Lysine-specific histone demethylase 1 homolog 3 (LDL3) in Arabidopsis thaliana [F4JLS1]

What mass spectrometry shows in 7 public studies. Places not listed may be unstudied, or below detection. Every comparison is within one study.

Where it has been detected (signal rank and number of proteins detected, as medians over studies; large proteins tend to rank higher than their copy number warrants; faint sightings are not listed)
  embryo  no. 1000 of 1900 (1 study)
  seedling  no. 3000 of 5800 (1 study)
  whole plant  no. 6700 of 10000 (1 study)

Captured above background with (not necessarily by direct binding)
  streptavidin pull-downs from biotin-treated 7-day-old Arabidopsis thaliana seedlings | GBPL3-TurboID-3HA pull-down vs wild-type control pull-down | quantified only in GBPL3 bait (n=2)
  streptavidin pull-downs from 10-day-old Arabidopsis thaliana seedlings | ACINUSΔRSB-TurboID vs TurboID-YFP control | 2.9-fold (n=3)
  biotin-labelled streptavidin pull-downs from transgenic Arabidopsis thaliana seedlings expressing nuclear TurboID-YFP | histone H2B-TurboID pull-down vs nuclear TurboID-YFP control | 3.2-fold (n=3)

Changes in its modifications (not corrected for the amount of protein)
  S1429 phosphorylation (F4JLS1): Arabidopsis thaliana suspension cell cultures | phosphate vs phosphate-starved | 2.2-fold higher (n=4)
  S1434 phosphorylation (F4JLS1): Arabidopsis thaliana suspension cell cultures | phosphate vs phosphite | 3.1-fold higher (n=3)
  S480 and/or S481 phosphorylation (F4JLS1): Arabidopsis thaliana suspension cell cultures | phosphate vs phosphate-starved | 3.8-fold higher (n=4)
  Y1428 phosphorylation (F4JLS1): Arabidopsis thaliana suspension cell cultures | phosphate vs phosphite | 2.5-fold higher (n=3)